== STAT1 proximity partners (BioID) in resting mouse RAW 264.7 macrophages versus a nuclear BirA* control ==

RAW 264.7 mouse macrophages carried a doxycycline-inducible STAT1 fused to the promiscuous biotin ligase BirA*, which biotinylates proteins within a few nanometres of the bait. Biotinylated proteins were captured on streptavidin and compared with those from cells expressing BirA* with a nuclear localization signal, which marks background labelling in the nucleus. STAT1 is a transcription factor of the JAK-STAT pathway and, with STAT2 and IRF9, forms the interferon-stimulated gene factor 3 (ISGF3) complex. These cells were not treated with interferon.

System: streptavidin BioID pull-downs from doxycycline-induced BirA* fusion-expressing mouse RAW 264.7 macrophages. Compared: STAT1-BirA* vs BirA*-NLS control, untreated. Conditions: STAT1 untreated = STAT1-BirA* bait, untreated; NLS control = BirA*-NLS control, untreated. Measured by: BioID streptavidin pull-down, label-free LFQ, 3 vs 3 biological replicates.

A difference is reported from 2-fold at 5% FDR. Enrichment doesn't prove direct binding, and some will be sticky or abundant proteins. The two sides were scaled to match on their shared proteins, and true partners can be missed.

Of 2085 proteins compared, 12 were enriched.

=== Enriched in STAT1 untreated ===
- Stat1 [P42225]  270×, 3/3 agree
- Fbxo30 [Q8BJL1]  9.7×, 3/3 agree
- Stat3 [P42227]  6.5×, 3/3 agree
- Stat2 [Q9WVL2]  5.5×, 3/3 agree
- Ahnak2 [F7DBB3]  3.4×, 3/3 agree
- Lsp1 [P19973]  3.3×, 3/3 agree
- Rcsd1 [Q3UZA1]  3.1×, 3/3 agree
- Fes [P16879]  2.7×, 3/3 agree
- Efl1 [Q8C0D5]  2.5×, 3/3 agree
- Q6PIU9 Uncharacterized protein FLJ45252 homolog  2.4×, 3/3 agree
- Aak1 [Q3UHJ0]  2.2×, 3/3 agree
- Gpnmb [Q99P91]  2.1×, 3/3 agree

Stat1 itself is the bait and is strongly enriched because the fusion biotinylates itself. Stat2 and Stat3, which can pair with STAT1 in dimers, are among the proteins enriched near STAT1 even without interferon, and the kinase Fes and Fbxo30 are also enriched.